Itm2a – Integral membrane protein 2A in Mus musculus [Q61500]

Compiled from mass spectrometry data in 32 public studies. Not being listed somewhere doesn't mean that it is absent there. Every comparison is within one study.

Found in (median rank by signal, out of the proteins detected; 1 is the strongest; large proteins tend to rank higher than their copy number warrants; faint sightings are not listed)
cerebral microvessels  no. 510 of 2300 (1 study)
skeletal muscle  no. 2000 of 7500 (2 studies, 1100 to 2800)
brain endothelial cells  no. 2300 of 5500 (3 studies, 2100 to 4100)
activated CD4+ T cells  no. 2100 of 4600 (2 studies, 2000 to 2200)
Th2 cells  no. 2900 of 7200 (1 study)
muscle stem cells  no. 3200 of 6900 (1 study)
Th17 cells  no. 3200 of 6000 (1 study)
calvarial osteoblasts  no. 3000 of 4800 (1 study)
primary myoblasts  no. 3400 of 6000 (1 study)
forebrain  no. 3900 of 7600 (1 study)
thymus  no. 4400 of 8000 (1 study)
diaphragm  no. 4000 of 6100 (1 study)
CD4+ T cells  no. 4600 of 7400 (2 studies, 4200 to 5100)
embryo head  no. 4700 of 7400 (1 study)
sciatic nerve  no. 4800 of 7100 (2 studies, 4700 to 4900)
cortical neurons  no. 5900 of 8600 (1 study)

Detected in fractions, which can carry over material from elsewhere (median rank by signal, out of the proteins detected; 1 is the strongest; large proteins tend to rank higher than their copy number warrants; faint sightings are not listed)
brain microvessels, microvascular fragments  no. 600 of 9100 (1 study)

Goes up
PD184352 (2 uM) vs no inhibitor, both GP33-stimulated for 24 h — CD8 T cells sorted from lymph nodes of P14 TCR-transgenic mice after in vitro peptide stimulation — 5.6x (n=3)
Dot1l knockout vs wild type — mouse CD8 T cells activated and expanded in culture for 8 days — 2.7x (n=4)
CD3/CD28 stimulation for 48 h vs not stimulated, Foxk1 knockout — CD8+ T cells from wild-type mice — quantified only in KO 48 h (n=4)
Fbn1 G234D/G234D homozygous mutant vs wild type — secretome of cultured mouse dermal fibroblasts — 1.8x (n=3)
48 h vs 0 h — mouse embryonic stem cell-derived gastruloids — quantified only in 48 h (n=3)
ERK inhibitor (24 h) vs DMSO — primary myoblasts isolated from mouse gastrocnemius muscle and expanded in culture — 2.9x (n=3)

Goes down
FOXK1 overexpression vs empty vector, both activated with CD3/CD28 for 24 h — primary CD4+ T cells from mice transduced with a Foxk1 vector vs primary CD4+ T cells from mice transduced with an empty vector — 1.7x (n=4)
FOXK1 overexpression vs empty vector, both activated with CD3/CD28 for 48 h — primary CD4+ T cells from mice transduced with a Foxk1 vector vs primary CD4+ T cells from mice transduced with an empty vector — 1.6x (n=4)
14-week-old vs 4-week-old females — sciatic nerve of C57BL/6J mice — 1.8x (n=3)

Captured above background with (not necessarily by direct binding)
LysoTag lysosome IP vs mock IP, wild-type VPS35 — anti-HA pull-downs from immortalized mouse embryonic fibroblasts — quantified only in WT lysosome IP (n=6)
BIN1 isoform 1-TurboID vs cytosolic TurboID proximity labeling — streptavidin pull-downs of TurboID-biotinylated proteins from mouse N2a neuroblastoma cells stably expressing TurboID, labelled with 50 µM biotin for 30 min — 2.7x (n=3)

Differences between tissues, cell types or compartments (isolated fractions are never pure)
brain capillary fraction vs whole brain lysate — Mus musculus — 25x higher (n=4)
isolated brain endothelial cells vs full brain tissue — Mus musculus — quantified only in Brain endothelial cells (n=4)